## Homo sapiens IRF1, Interferon regulatory factor 1 [P10914]

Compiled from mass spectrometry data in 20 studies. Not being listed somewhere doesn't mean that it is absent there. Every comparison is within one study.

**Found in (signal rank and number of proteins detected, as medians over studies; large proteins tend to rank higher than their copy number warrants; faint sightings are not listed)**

- CD8+ CAR-T cells; #4400 of 6400 (1 study)
- CD4+ T cells; #4900 of 7700 (2 studies, 4800 to 5100)
- SNU-C5 cells (Homo sapiens with Escherichia coli); #5900 of 9100 (1 study)

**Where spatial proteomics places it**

- nucleus; NCI-H1568 cells, NCI-H2009 cells

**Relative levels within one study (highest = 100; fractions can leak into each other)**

- upper aerodigestive tract cancer cell lines 100, ovary cancer cell lines 52, thyroid cancer cells 43
- HCC1937 cells 100, BT-549 cells 78, MDA-MB-468 cells 73, MDA-MB-231 cells 68, down to MDA-MB-453 cells 32
- 380 cells 100, MHH-CALL-3 cells 85, MOLT-14 cells 80, NALL-1 cells 78, down to PEER cells 24

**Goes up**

- influenza A virus infection (18 h) vs mock, in human A549 cells: 1.8x (n=3)
- IFN-beta deltaS13 10x vs mock, in human A549 lung epithelial cells carrying an ISG15-promoter Renilla reporter (AIR cells): 3.3x (n=3)
- TNFa-mix vs untreated, in human Caco-2 cells: quantified only in TNFa-mix (n=6)
- interferon gamma (600 ng/ml, 48 h) vs DMSO vehicle control, in colorectal cancer patient-derived organoid cells expanded in culture: 13x (n=3)
- Sendai virus infection vs uninfected, in subcellular fractions of human fibroblast cells: 4.4x (n=3)
- Sendai virus (4 h) vs uninfected, in human fibroblast cells: 4x (n=2)
- Sendai virus (6 h) vs uninfected, in human fibroblast cells: 8.1x (n=2)
- Sendai virus (8 h) vs uninfected, in human fibroblast cells: 7.8x (n=2)
- interferon gamma vs untreated, in cultured human umbilical vein endothelial cells: quantified only in HUVEC IFNγ (n=3)
- 8 uM Bortezomib (4 h) vs untreated, senescent cells, in human IMR90 lung fibroblasts: quantified only in Senescent + Bortezomib (n=4)
- CTL019 CAR-T cells (3 days) vs no CAR-T cells, non-targeting control, in human JeKo-1 mantle cell lymphoma cells with CRISPR activation: quantified only in control + CAR-T (n=3)
- LPS (4 h) vs untreated, in human monocyte-derived dendritic cells differentiated in culture from blood monocytes: 2x (n=5)
- M1 polarization (LPS + IFN-gamma) vs M2 polarization (IL-4 + IL-13), in in vitro polarized macrophages derived from blood monocytes of healthy donors: quantified only in M1 macrophages (n=3)
- IFN-γ (24 h) vs no IFN-γ, both with negative control siRNA, in human NCI-H1944 lung adenocarcinoma cells: 4.5x (n=3)
- IFN-γ (48 h) vs no IFN-γ, both with negative control siRNA, in human NCI-H1944 lung adenocarcinoma cells: 2.3x (n=3)
- IFN-γ (24 h) vs no IFN-γ, both with PTP4A1 siRNA, in human NCI-H1944 lung adenocarcinoma cells: 4.3x (n=3)
- IFN-γ (48 h) vs no IFN-γ, both with PTP4A1 siRNA, in human NCI-H1944 lung adenocarcinoma cells: 2.5x (n=3)
- EPEC-0 infection (2 h) vs uninfected, in human SNU-C5 colorectal cancer cells: 2.8x (n=2)
- EPEC-2 infection (2 h) vs uninfected, in human SNU-C5 colorectal cancer cells: 3.1x (n=2)
- EPEC-1 TirAA infection (2 h) vs uninfected, in human SNU-C5 colorectal cancer cells: 3.3x (n=2)
- IFNγ priming vs no priming, both infected with EPEC-0 for 2 h, in human SNU-C5 colorectal cancer cells: 4.1x (n=2)
- IFNγ priming vs no priming, both infected with EPEC-1 for 2 h, in human SNU-C5 colorectal cancer cells: 3.2x (n=2)
- IFN-γ (24 h) vs untreated control at 24 h, in human U-2 OS osteosarcoma cells: quantified only in IFN-γ 24 h (n=3)

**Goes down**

- RNF19B activation vs non-targeting control, both after CTL019 CAR-T cells, in human JeKo-1 mantle cell lymphoma cells with CRISPR activation: 4x (n=3)

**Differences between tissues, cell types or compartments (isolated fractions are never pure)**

- nucleus vs cytosol, resting cells, in Homo sapiens CD4+ T cells: 4.5x higher (n=3)